Mycobacterium tuberculosis Cadmium-induced protein CadI (cadI)

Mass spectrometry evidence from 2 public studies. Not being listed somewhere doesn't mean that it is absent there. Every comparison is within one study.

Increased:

* DETA/NO (6 h) vs untreated [Mycobacterium tuberculosis H37Rv cultured in Middlebrook 7H9 broth]: 8.6× (n=3)
* DETA/NO (20 h) vs untreated [Mycobacterium tuberculosis H37Rv cultured in Middlebrook 7H9 broth]: 2.5× (n=3)

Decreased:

* acid stress pH 4.5 vs pH 6.5 [cell lysate of Mycobacterium tuberculosis clinical isolate S169 cultures]: 2.7× (n=3)